Title: Homo sapiens GHRL, Appetite-regulating hormone

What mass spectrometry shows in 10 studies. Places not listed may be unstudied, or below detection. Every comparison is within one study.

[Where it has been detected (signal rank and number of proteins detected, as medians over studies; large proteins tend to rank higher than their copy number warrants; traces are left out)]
- duodenal organoid cells	no. 4 of 23 (1 study)
- pancreatic islets	no. 510 of 5200 (2 studies, 510 to 520)
- stem cell-derived islets	no. 880 of 4700 (1 study)
- intestine	no. 860 of 2200 (1 study)
- pancreatic β-like cell spheroids	no. 1100 of 2400 (1 study)
- jejunal enterocytes	no. 1900 of 6200 (1 study)
- jejunal mucosa	no. 2000 of 6400 (1 study)
- esophagus	no. 1900 of 4700 (2 studies, 1400 to 2300)
- colon organoids	no. 4000 of 6800 (1 study)

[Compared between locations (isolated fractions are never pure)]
- Venus-positive M-cells vs Venus-negative cells [FACS-sorted cells from human duodenal organoids with a motilin-Venus reporter]: quantified only in Venus positive M-cells (n=3)